SLIT and NTRK-like protein 3 (Slitrk3) in Mus musculus

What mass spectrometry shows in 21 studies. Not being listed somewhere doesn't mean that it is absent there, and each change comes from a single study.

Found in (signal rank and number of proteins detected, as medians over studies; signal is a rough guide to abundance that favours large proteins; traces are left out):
- cerebrospinal fluid	#870 of 1900 (3 studies, 620 to 1200)
- hippocampus	#3700 of 6700 (5 studies, 2400 to 5300)
- cultured hippocampal neurons	#3000 of 4400 (1 study)
- hippocampal neurons	#3900 of 7300 (2 studies, 3600 to 4200)
- dentate gyrus	#3100 of 4700 (1 study)
- brain	#4100 of 7700 (4 studies, 2500 to 6400)
- prefrontal cortex	#4100 of 6200 (1 study)
- cerebral cortex	#5000 of 8600 (1 study)
- primary neurons	#5500 of 9200 (1 study)
- cortical neurons	#5700 of 8600 (1 study)

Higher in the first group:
- cerebrospinal fluid of 3-month-old C57BL/6J mice | pexidartinib (PLX3397) microglia depletion vs untreated control | 5.6x (n=9)

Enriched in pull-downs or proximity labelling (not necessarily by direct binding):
- streptavidin pull-downs of biotinylated proteins from mouse cortical neurons | PSD95 turboID vs no turboID | quantified only in PSD95 turboID (n=2)
- biotinylated proteins captured from hippocampal CA1 pyramidal neurons of mice | PSD95 intrabody-TurboID vs control TurboID, wild-type mice, 1 month | 2.6x (n=4)
- biotinylated proteins captured from hippocampal CA1 pyramidal neurons of mice | PSD95 intrabody-TurboID vs control TurboID, AppNL-G-F mice, 1 month | 2.4x (n=4)
- biotinylated proteins captured from hippocampal CA1 pyramidal neurons of mice | PSD95 intrabody-TurboID vs control TurboID, wild-type mice, 6 months | 3.9x (n=4)
- biotinylated proteins captured from hippocampal CA1 pyramidal neurons of mice | PSD95 intrabody-TurboID vs control TurboID, AppNL-G-F mice, 6 months | 3.3x (n=4); this study has 2 more such comparisons
- primary hippocampal neurons from wild-type neonatal mice cultured to DIV12, biotinylated by antibody-guided proximity labeling | anti-IgLON5 antibody-induced IgLON5 cluster proximity labeling vs control IgG labeling | 7.6x (n=4)
- streptavidin pull-downs from somatosensory cortex of Tlx3-Cre mice (layer 5 IT neurons) | PSD-targeted TurboID vs no TurboID | quantified only in Tlx3 PSD (n=2)
- streptavidin pull-downs from somatosensory cortex of Sim1-Cre mice (layer 5 PT neurons) | PSD-targeted TurboID vs no TurboID | quantified only in Sim1 PSD (n=2)